**Proteome of blebbisomes from human MDA-MB-231 breast cancer cells (rows 1–271 of 6527)**

Blebbisomes are very large extracellular vesicles that form from membrane blebs and can contain organelles. They were collected here from MDA-MB-231 cells, a migratory human triple-negative breast cancer line, for comparison with other vesicle populations from the same cells.

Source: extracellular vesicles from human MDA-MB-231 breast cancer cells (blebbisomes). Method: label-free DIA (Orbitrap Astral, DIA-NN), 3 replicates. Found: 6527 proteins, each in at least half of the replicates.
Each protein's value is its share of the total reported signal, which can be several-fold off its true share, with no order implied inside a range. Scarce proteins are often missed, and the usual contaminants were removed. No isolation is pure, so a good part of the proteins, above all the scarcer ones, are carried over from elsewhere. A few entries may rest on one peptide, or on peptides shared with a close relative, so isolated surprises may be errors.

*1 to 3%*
* ACTG1, Actin, cytoplasmic 2 | annotated in: cytoplasm and cytoskeleton
* ATP1A1, Sodium/potassium-transporting ATPase subunit alpha-1 | annotated in: cell membrane and basolateral cell membrane
* H4C1, Histone H4 | annotated in: nucleus and chromosome
* PHB1, Prohibitin 1 | annotated in: mitochondrion and nucleus
* PHB2, Prohibitin-2 | annotated in: mitochondrion and cytoplasm
* SLC25A3, Solute carrier family 25 member 3 | annotated in: mitochondrion
* SLC25A5, ADP/ATP translocase 2 | annotated in: mitochondrion and membrane
* VDAC1, Non-selective voltage-gated ion channel VDAC1 | annotated in: mitochondrion and cell membrane

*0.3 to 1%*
* ACTN4, Alpha-actinin-4 | annotated in: nucleus and cytoplasm
* APMAP, Adipocyte plasma membrane-associated protein | annotated in: membrane
* BSG, Basigin | annotated in: melanosome and cell membrane
* CANX, Calnexin | annotated in: endoplasmic reticulum and mitochondrion
* EEF1A1, Elongation factor 1-alpha 1 | annotated in: cytoplasm and nucleus
* GAPDH, Glyceraldehyde-3-phosphate dehydrogenase | annotated in: cytoplasm and cytosol
* H2AZ1, Histone H2A.Z | annotated in: nucleus and chromosome
* H2BC15, Histone H2B type 1-N | annotated in: nucleus and chromosome
* HLA-B, HLA class I histocompatibility antigen, B alpha chain | annotated in: cell membrane and endoplasmic reticulum
* HLA-C, HLA class I histocompatibility antigen, C alpha chain | annotated in: cell membrane and endoplasmic reticulum
* HSP90AB1, Heat shock protein HSP 90-beta | annotated in: cytoplasm and melanosome
* HSP90B1, Endoplasmin | annotated in: endoplasmic reticulum and sarcoplasmic reticulum lumen
* HSPA5, Endoplasmic reticulum chaperone BiP | annotated in: endoplasmic reticulum and melanosome
* HSPA8, Heat shock cognate 71 kDa protein | annotated in: cytoplasm and melanosome
* HSPA9, Stress-70 protein, mitochondrial | annotated in: mitochondrion and nucleus
* HSPD1, 60 kDa heat shock protein, mitochondrial | annotated in: mitochondrion
* HSPE1, 10 kDa heat shock protein, mitochondrial | annotated in: mitochondrion
* ITGA3, Integrin alpha-3 | annotated in: cell membrane and cell projection
* ITGB1, Integrin beta-1 | annotated in: cell membrane and cell projection
* MSN, Moesin | annotated in: cell membrane and cytoplasm
* MYADM, Myeloid-associated differentiation marker | annotated in: membrane
* PFN1, Profilin-1 | annotated in: cytoplasm and cytoskeleton
* SLC25A24, Mitochondrial adenyl nucleotide antiporter SLC25A24 | annotated in: mitochondrion
* SLC25A6, ADP/ATP translocase 3 | annotated in: mitochondrion and membrane
* SLC3A2, Amino acid transporter heavy chain SLC3A2 | annotated in: apical cell membrane and cell membrane
* SSR1, Translocon-associated protein subunit alpha | annotated in: endoplasmic reticulum
* TFRC, Transferrin receptor protein 1 | annotated in: cell membrane and melanosome
* TUBA1C, Tubulin alpha-1C chain | annotated in: cytoplasm and cytoskeleton
* VDAC2, Non-selective voltage-gated ion channel VDAC2 | annotated in: mitochondrion and membrane
* VDAC3, Non-selective voltage-gated ion channel VDAC3 | annotated in: mitochondrion and membrane
* YWHAZ, 14-3-3 protein zeta/delta | annotated in: cytoplasm and melanosome

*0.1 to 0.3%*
* ACTN1, Alpha-actinin-1 | annotated in: cytoplasm and cytoskeleton
* AGK, Acylglycerol kinase, mitochondrial | annotated in: mitochondrion
* ALCAM, CD166 antigen | annotated in: cell membrane and cell projection
* ALDOA, Fructose-bisphosphate aldolase A | annotated in: cytoplasm and myofibril
* ANXA2, Annexin A2 | annotated in: secreted and extracellular space
* ANXA5, Annexin A5
* ARF4, ADP-ribosylation factor 4 | annotated in: Golgi and membrane
* ATAD3A, ATPase family AAA domain-containing protein 3A | annotated in: mitochondrion
* ATP1B1, Sodium/potassium-transporting ATPase subunit beta-1 | annotated in: cell membrane and apical cell membrane
* ATP1B3, Sodium/potassium-transporting ATPase subunit beta-3 | annotated in: apical cell membrane and basolateral cell membrane
* ATP5F1A, ATP synthase F(1) complex subunit alpha, mitochondrial | annotated in: mitochondrion and cell membrane
* ATP5F1B, ATP synthase F(1) complex subunit beta, mitochondrial | annotated in: mitochondrion
* ATP5MG, ATP synthase F(0) complex subunit g, mitochondrial | annotated in: mitochondrion
* ATP5PB, ATP synthase peripheral stalk subunit b, mitochondrial | annotated in: mitochondrion
* ATP5PD, ATP synthase peripheral stalk subunit d, mitochondrial | annotated in: mitochondrion
* C1QBP, Complement component 1 Q subcomponent-binding protein, mitochondrial | annotated in: mitochondrion and nucleus
* CALR, Calreticulin | annotated in: endoplasmic reticulum and cytoplasm
* CAV1, Caveolin-1 | annotated in: Golgi and cell membrane
* CD44, CD44 antigen | annotated in: cell membrane and cell projection
* CFL1, Cofilin-1 | annotated in: nucleus and cytoplasm
* CLIC1, Chloride intracellular channel protein 1 | annotated in: nucleus and cytoplasm
* CLTC, Clathrin heavy chain 1 | annotated in: cytoplasmic vesicle membrane and membrane
* COX4I1, Cytochrome c oxidase subunit 4 isoform 1, mitochondrial | annotated in: mitochondrion
* COX5B, Cytochrome c oxidase subunit 5B, mitochondrial | annotated in: mitochondrion
* COX6C, Cytochrome c oxidase subunit 6C | annotated in: mitochondrion
* COX7A2, Cytochrome c oxidase subunit 7A2, mitochondrial | annotated in: mitochondrion
* CS, Citrate synthase, mitochondrial | annotated in: mitochondrion
* CTSD, Cathepsin D | annotated in: lysosome and melanosome
* CYB5R3, NADH-cytochrome b5 reductase 3 | annotated in: endoplasmic reticulum and mitochondrion
* CYC1, Cytochrome c1, heme protein, mitochondrial | annotated in: mitochondrion
* CYCS, Cytochrome c | annotated in: mitochondrion
* DDOST, Dolichyl-diphosphooligosaccharide--protein glycosyltransferase 48 kDa subunit | annotated in: endoplasmic reticulum
* DLST, Dihydrolipoyllysine-residue succinyltransferase component of 2-oxoglutarate dehydrogenase complex, mitochondrial | annotated in: mitochondrion and nucleus
* EBP, 3-beta-hydroxysteroid-Delta(8),Delta(7)-isomerase | annotated in: endoplasmic reticulum and nucleus
* EEF2, Elongation factor 2 | annotated in: cytoplasm and nucleus
* ENO1, Alpha-enolase | annotated in: cytoplasm and cell membrane
* F3, Tissue factor | annotated in: membrane and secreted
* FLNB, Filamin-B | annotated in: cytoplasm and cell cortex
* FLOT1, Flotillin-1 | annotated in: cell membrane and endosome
* GABARAPL2, Gamma-aminobutyric acid receptor-associated protein-like 2 | annotated in: cytoplasmic vesicle and autophagosome
* GHITM, Growth hormone-inducible transmembrane protein | annotated in: mitochondrion
* GLUD1, Glutamate dehydrogenase 1, mitochondrial | annotated in: mitochondrion and endoplasmic reticulum
* GNA11, Guanine nucleotide-binding protein subunit alpha-11 | annotated in: cell membrane and cytoplasm
* GNAI2, Guanine nucleotide-binding protein G(i) subunit alpha-2 | annotated in: cytoplasm and cytoskeleton
* GNAS, Guanine nucleotide-binding protein G(s) subunit alpha isoforms short | annotated in: cell membrane
* GNB1, Guanine nucleotide-binding protein G(I)/G(S)/G(T) subunit beta-1
* GNB2, Guanine nucleotide-binding protein G(I)/G(S)/G(T) subunit beta-2 | annotated in: cytoplasm and perinuclear region
* GOT2, Aspartate aminotransferase, mitochondrial | annotated in: mitochondrion and cell membrane
* GPD2, Glycerol-3-phosphate dehydrogenase, mitochondrial | annotated in: mitochondrion
* HLA-A, HLA class I histocompatibility antigen, A alpha chain | annotated in: cell membrane and endoplasmic reticulum
* HM13, Signal peptide peptidase | annotated in: endoplasmic reticulum and membrane
* HSP90AA1, Heat shock protein HSP 90-alpha | annotated in: nucleus and cytoplasm
* IMMT, MICOS complex subunit MIC60 | annotated in: mitochondrion
* ITGA6, Integrin alpha-6 | annotated in: cell membrane
* LAMP1, Lysosome-associated membrane glycoprotein 1 | annotated in: lysosome and endosome membrane
* LDHA, L-lactate dehydrogenase A chain | annotated in: cytoplasm
* LDHB, L-lactate dehydrogenase B chain | annotated in: cytoplasm and mitochondrion
* LETM1, Mitochondrial proton/calcium exchanger protein | annotated in: mitochondrion
* LGALS1, Galectin-1 | annotated in: secreted and extracellular space
* LMAN2, Vesicular integral-membrane protein VIP36 | annotated in: endoplasmic reticulum and Golgi
* LRPPRC, Leucine-rich PPR motif-containing protein, mitochondrial | annotated in: mitochondrion and nucleus
* MDH2, Malate dehydrogenase, mitochondrial | annotated in: mitochondrion
* MIF, Macrophage migration inhibitory factor | annotated in: secreted and cytoplasm
* MMP14, Matrix metalloproteinase-14 | annotated in: cell membrane and melanosome
* MT-CO2, Cytochrome c oxidase subunit 2 | annotated in: mitochondrion
* MTCH2, Mitochondrial carrier homolog 2 | annotated in: mitochondrion
* MYH9, Myosin-9 | annotated in: cytoplasm and cytoskeleton
* MYL12B, Myosin regulatory light chain 12B
* MYL6, Myosin light polypeptide 6
* MYOF, Myoferlin | annotated in: cell membrane and nucleus
* NCEH1, Neutral cholesterol ester hydrolase 1 | annotated in: cell membrane and microsome
* NME1, Nucleoside diphosphate kinase A | annotated in: cytoplasm and nucleus
* NNT, NAD(P) transhydrogenase, mitochondrial | annotated in: mitochondrion
* NT5E, 5'-nucleotidase | annotated in: cell membrane
* OCIAD2, OCIA domain-containing protein 2 | annotated in: endosome and mitochondrion
* P4HB, Protein disulfide-isomerase | annotated in: endoplasmic reticulum and melanosome
* PDIA3, Protein disulfide-isomerase A3 | annotated in: endoplasmic reticulum and melanosome
* PDIA6, Protein disulfide-isomerase A6 | annotated in: endoplasmic reticulum and cell membrane
* PKM, Pyruvate kinase PKM | annotated in: cytoplasm and nucleus
* PLP2, Proteolipid protein 2 | annotated in: membrane
* PPIA, Peptidyl-prolyl cis-trans isomerase A | annotated in: cytoplasm and secreted
* PPIB, Peptidyl-prolyl cis-trans isomerase B | annotated in: virion and endoplasmic reticulum
* PRDX1, Peroxiredoxin-1 | annotated in: cytoplasm and melanosome
* PRDX3, Thioredoxin-dependent peroxide reductase, mitochondrial | annotated in: mitochondrion and cytoplasm
* RAB14, Ras-related protein Rab-14 | annotated in: recycling endosome and early endosome membrane
* RAB3D, Ras-related protein Rab-3D | annotated in: cell membrane
* RAB5C, Ras-related protein Rab-5C | annotated in: cell membrane and early endosome membrane
* RAC1, Ras-related C3 botulinum toxin substrate 1 | annotated in: cell membrane and melanosome
* RAP1A, Ras-related protein Rap-1A | annotated in: cell membrane and cytoplasm
* RHOA, Transforming protein RhoA | annotated in: cell membrane and cytoplasm
* RPL10A, Large ribosomal subunit protein uL1 | annotated in: cytoplasm
* RPL12, Large ribosomal subunit protein uL11 | annotated in: cytoplasm
* RPL22, Large ribosomal subunit protein eL22 | annotated in: cytoplasm
* RPLP2, Large ribosomal subunit protein P2
* RPN1, Dolichyl-diphosphooligosaccharide--protein glycosyltransferase subunit 1 | annotated in: endoplasmic reticulum and melanosome
* RPS27A, Ubiquitin-ribosomal protein eS31 fusion protein | annotated in: cytoplasm and nucleus
* RPS9, Small ribosomal subunit protein uS4 | annotated in: cytoplasm and nucleus
* SAMM50, Sorting and assembly machinery component 50 homolog | annotated in: mitochondrion and cytoplasm
* SFXN1, Sideroflexin-1 | annotated in: mitochondrion
* SFXN3, Sideroflexin-3 | annotated in: mitochondrion
* SHMT2, Serine hydroxymethyltransferase, mitochondrial | annotated in: mitochondrion and cytoplasm
* SLC16A3, Monocarboxylate transporter 4 | annotated in: cell membrane and basolateral cell membrane
* SLC1A5, Neutral amino acid transporter B(0) | annotated in: cell membrane and melanosome
* SLC25A1, Tricarboxylate transport protein, mitochondrial | annotated in: mitochondrion
* SLC25A11, Mitochondrial 2-oxoglutarate/malate carrier protein | annotated in: mitochondrion
* SLC25A13, Electrogenic aspartate/glutamate antiporter SLC25A13, mitochondrial | annotated in: mitochondrion
* SLC25A22, Mitochondrial glutamate carrier 1 | annotated in: mitochondrion
* SLC25A4, ADP/ATP translocase 1 | annotated in: mitochondrion and membrane
* SLC43A3, Equilibrative nucleobase transporter 1 | annotated in: basolateral cell membrane
* SLC7A5, Large neutral amino acids transporter small subunit 1 | annotated in: apical cell membrane and cell membrane
* SSBP1, Single-stranded DNA-binding protein, mitochondrial | annotated in: mitochondrion
* SSR4, Translocon-associated protein subunit delta | annotated in: endoplasmic reticulum
* STOML2, Stomatin-like protein 2, mitochondrial | annotated in: cell membrane and mitochondrion
* SYNGR2, Synaptogyrin-2 | annotated in: cytoplasmic vesicle membrane and cytoplasmic vesicle
* SYPL1, Synaptophysin-like protein 1 | annotated in: cytoplasmic vesicle membrane and melanosome
* TGM2, Protein-glutamine gamma-glutamyltransferase 2 | annotated in: cytoplasm and cytosol
* TMED9, Transmembrane emp24 domain-containing protein 9 | annotated in: endoplasmic reticulum and Golgi
* TMEM109, Voltage-gated monoatomic cation channel TMEM109 | annotated in: nucleus and endoplasmic reticulum
* TMEM33, Transmembrane protein 33 | annotated in: endoplasmic reticulum and melanosome
* TOMM40, Mitochondrial import receptor subunit TOM40 homolog | annotated in: mitochondrion
* TPI1, Triosephosphate isomerase | annotated in: cytoplasm
* TPM4, Tropomyosin alpha-4 chain | annotated in: cytoplasm and cytoskeleton
* TUBB, Tubulin beta chain | annotated in: cytoplasm and cytoskeleton
* TUBB6, Tubulin beta-6 chain | annotated in: cytoplasm and cytoskeleton
* TUFM, Elongation factor Tu, mitochondrial | annotated in: mitochondrion
* UQCRB, Cytochrome b-c1 complex subunit 7 | annotated in: mitochondrion
* UQCRC1, Cytochrome b-c1 complex subunit 1, mitochondrial | annotated in: mitochondrion
* UQCRQ, Cytochrome b-c1 complex subunit 8 | annotated in: mitochondrion
* VIM, Vimentin | annotated in: cytoplasm and cytoskeleton
* WDR1, WD repeat-containing protein 1 | annotated in: cytoplasm and cytoskeleton
* YWHAE, 14-3-3 protein epsilon | annotated in: nucleus and cytoplasm

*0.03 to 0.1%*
* ACAT1, Acetyl-CoA acetyltransferase, mitochondrial | annotated in: mitochondrion
* ADGRE5, Adhesion G protein-coupled receptor E5 | annotated in: cell membrane and secreted
* AFG3L2, Mitochondrial inner membrane m-AAA protease component AFG3L2 | annotated in: mitochondrion
* ANXA1, Annexin A1 | annotated in: nucleus and cytoplasm
* ANXA6, Annexin A6 | annotated in: cytoplasm and melanosome
* ATP2B1, Plasma membrane calcium-transporting ATPase 1 | annotated in: cell membrane and basolateral cell membrane
* ATP5F1C, ATP synthase F(1) complex subunit gamma, mitochondrial | annotated in: mitochondrion
* ATP5MF, ATP synthase F(0) complex subunit f, mitochondrial | annotated in: mitochondrion
* ATP5PO, ATP synthase peripheral stalk subunit OSCP, mitochondrial | annotated in: mitochondrion
* AXL, Tyrosine-protein kinase receptor UFO | annotated in: cell membrane
* CALM1, Calmodulin-1 | annotated in: cytoplasm and cytoskeleton
* CAP1, Adenylyl cyclase-associated protein 1 | annotated in: cell membrane
* CAPNS1, Calpain small subunit 1 | annotated in: cytoplasm and cell membrane
* CD151, CD151 antigen | annotated in: cell membrane
* CDC42, Cell division control protein 42 homolog | annotated in: cell membrane and cytoplasm
* CDCP1, CUB domain-containing protein 1 | annotated in: cell membrane and secreted
* CHCHD3, MICOS complex subunit MIC19 | annotated in: mitochondrion and cytoplasm
* CKAP4, Cytoskeleton-associated protein 4 | annotated in: endoplasmic reticulum and cell membrane
* COA3, Cytochrome c oxidase assembly factor 3 homolog, mitochondrial | annotated in: mitochondrion
* COX7C, Cytochrome c oxidase subunit 7C, mitochondrial | annotated in: mitochondrion
* CYB5B, Cytochrome b5 type B | annotated in: mitochondrion
* DAD1, Dolichyl-diphosphooligosaccharide--protein glycosyltransferase subunit DAD1 | annotated in: endoplasmic reticulum
* EEF1G, Elongation factor 1-gamma
* EIF4A1, Eukaryotic initiation factor 4A-I | annotated in: cytoplasm and perinuclear region
* EPHA2, Ephrin type-A receptor 2 | annotated in: cell membrane and cell projection
* EPHX1, Epoxide hydrolase 1 | annotated in: microsome membrane and endoplasmic reticulum
* ERLIN1, Erlin-1 | annotated in: endoplasmic reticulum
* ERP29, Endoplasmic reticulum resident protein 29 | annotated in: endoplasmic reticulum and melanosome
* FASN, Fatty acid synthase | annotated in: cytoplasm and melanosome
* FLNA, Filamin-A | annotated in: cytoplasm and cell cortex
* FTH1, Ferritin heavy chain | annotated in: cytoplasm and lysosome
* GANAB, Neutral alpha-glucosidase AB | annotated in: endoplasmic reticulum and Golgi
* GSTO1, Glutathione S-transferase omega-1 | annotated in: cytoplasm and cytosol
* H1-4, Histone H1.4 | annotated in: nucleus and chromosome
* HADHA, Trifunctional enzyme subunit alpha, mitochondrial | annotated in: mitochondrion
* HADHB, Trifunctional enzyme subunit beta, mitochondrial | annotated in: mitochondrion and endoplasmic reticulum
* HK1, Hexokinase-1 | annotated in: mitochondrion and cytoplasm
* HYOU1, Hypoxia up-regulated protein 1 | annotated in: endoplasmic reticulum
* IQGAP1, Ras GTPase-activating-like protein IQGAP1 | annotated in: cell membrane and nucleus
* ITGA5, Integrin alpha-5 | annotated in: cell membrane and cell junction
* ITGB4, Integrin beta-4 | annotated in: cell membrane and cell junction
* KIF23, Kinesin-like protein KIF23 | annotated in: nucleus and cytoplasm
* KPNB1, Importin subunit beta-1 | annotated in: cytoplasm and nucleus
* KRT18, Keratin, type I cytoskeletal 18 | annotated in: nucleus and cytoplasm
* MGST3, Glutathione S-transferase 3, mitochondrial | annotated in: mitochondrion
* MPZL1, Myelin protein zero-like protein 1 | annotated in: membrane
* MT-ATP6, ATP synthase F(0) complex subunit a | annotated in: mitochondrion
* MVP, Major vault protein | annotated in: cytoplasm and nucleus
* MYO1C, Unconventional myosin-Ic | annotated in: cytoplasm and nucleus
* NDUFB10, NADH dehydrogenase [ubiquinone] 1 beta subcomplex subunit 10 | annotated in: mitochondrion
* NDUFS2, NADH dehydrogenase [ubiquinone] iron-sulfur protein 2, mitochondrial | annotated in: mitochondrion
* NDUFS3, NADH dehydrogenase [ubiquinone] iron-sulfur protein 3, mitochondrial | annotated in: mitochondrion
* OCIAD1, OCIA domain-containing protein 1 | annotated in: endosome
* PABPC1, Polyadenylate-binding protein 1 | annotated in: cytoplasm and stress granule
* PGK1, Phosphoglycerate kinase 1 | annotated in: cytoplasm and cytosol
* PGRMC2, Membrane-associated progesterone receptor component 2 | annotated in: membrane and nucleus
* PLD3, 5'-3' exonuclease PLD3 | annotated in: endoplasmic reticulum and lysosome
* PLS3, Plastin-3 | annotated in: cytoplasm
* POTEF, POTE ankyrin domain family member F | annotated in: cytoplasm and cell cortex
* PRC1, Protein regulator of cytokinesis 1 | annotated in: nucleus and cytoplasm
* PRDX6, Peroxiredoxin-6 | annotated in: cytoplasm and lysosome
* PRKCSH, Glucosidase 2 subunit beta | annotated in: endoplasmic reticulum
* PRNP, Major prion protein | annotated in: cell membrane and Golgi
* PSMA1, Proteasome subunit alpha type-1 | annotated in: cytoplasm and nucleus
* RAB10, Ras-related protein Rab-10 | annotated in: cytoplasmic vesicle membrane and Golgi
* RAB7A, Ras-related protein Rab-7a | annotated in: cytoplasmic vesicle and phagosome membrane
* RACGAP1, Rac GTPase-activating protein 1 | annotated in: nucleus and cytoplasm
* RPL18, Large ribosomal subunit protein eL18 | annotated in: cytoplasm and cytosol
* RPL4, Large ribosomal subunit protein uL4 | annotated in: cytoplasm
* RPL6, Large ribosomal subunit protein eL6 | annotated in: cytoplasm and cytosol
* RPLP0, Large ribosomal subunit protein uL10 | annotated in: nucleus and cytoplasm
* RPN2, Dolichyl-diphosphooligosaccharide--protein glycosyltransferase subunit 2 | annotated in: endoplasmic reticulum
* RPS25, Small ribosomal subunit protein eS25 | annotated in: cytoplasm
* RPSA, Small ribosomal subunit protein uS2 | annotated in: cell membrane and cytoplasm
* RRAS, Ras-related protein R-Ras | annotated in: cell membrane
* RTN4, Reticulon-4 | annotated in: endoplasmic reticulum and cell membrane
* S100A10, Protein S100-A10
* S100A4, Protein S100-A4 | annotated in: secreted and nucleus
* SCARB2, Lysosome membrane protein 2 | annotated in: lysosome
* SDHB, Succinate dehydrogenase [ubiquinone] iron-sulfur subunit, mitochondrial | annotated in: mitochondrion
* SERINC1, Serine incorporator 1 | annotated in: endoplasmic reticulum
* SLC25A10, Mitochondrial dicarboxylate carrier | annotated in: mitochondrion
* SLC29A1, Equilibrative nucleoside transporter 1 | annotated in: basolateral cell membrane and apical cell membrane
* SLC2A1, Solute carrier family 2, facilitated glucose transporter member 1 | annotated in: cell membrane and melanosome
* SLC7A1, High affinity cationic amino acid transporter 1 | annotated in: cell membrane
* SLIRP, SRA stem-loop-interacting RNA-binding protein, mitochondrial | annotated in: mitochondrion and nucleus
* SPCS1, Signal peptidase complex subunit 1 | annotated in: endoplasmic reticulum
* STIP1, Stress-induced-phosphoprotein 1 | annotated in: cytoplasm and nucleus
* STT3A, Dolichyl-diphosphooligosaccharide--protein glycosyltransferase subunit STT3A | annotated in: endoplasmic reticulum
* TIMM9, Mitochondrial import inner membrane translocase subunit Tim9 | annotated in: mitochondrion
* TMED10, Transmembrane emp24 domain-containing protein 10 | annotated in: endoplasmic reticulum and Golgi
* TMX1, Thioredoxin-related transmembrane protein 1 | annotated in: endoplasmic reticulum and mitochondrion
* TOMM22, Mitochondrial import receptor subunit TOM22 homolog | annotated in: mitochondrion
* TSPAN3, Tetraspanin-3 | annotated in: membrane
* TUBA4A, Tubulin alpha-4A chain | annotated in: cytoplasm and cytoskeleton
* TUBB4B, Tubulin beta-4B chain | annotated in: cytoplasm and cytoskeleton
* TXN, Thioredoxin | annotated in: nucleus and cytoplasm
* TXNDC5, Thioredoxin domain-containing protein 5 | annotated in: endoplasmic reticulum
* UBE2V1, Ubiquitin-conjugating enzyme E2 variant 1 | annotated in: nucleus
* UQCR10, Cytochrome b-c1 complex subunit 9 | annotated in: mitochondrion
* YWHAB, 14-3-3 protein beta/alpha | annotated in: cytoplasm and melanosome

Mitochondrial proteins rank highly, among them the phosphate carrier SLC25A3, the prohibitins, the ADP/ATP translocases, the VDAC channels and TOMM40. This places organelle cargo in these vesicles. Plasma membrane proteins, cytoskeletal actin and vimentin, and ER chaperones make up much of the remainder.